Title: Coumaroylputrescine

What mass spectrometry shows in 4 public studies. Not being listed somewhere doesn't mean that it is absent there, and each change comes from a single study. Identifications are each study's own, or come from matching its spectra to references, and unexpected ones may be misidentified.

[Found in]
• flower (Capsicum annuum); 1 study
• fruit (Capsicum annuum); 1 study
• stem (Capsicum annuum); 1 study
• tuber (Solanum tuberosum); 1 study
• several tissues (Zea mays); 1 study
• fig jam (food metagenome); 1 study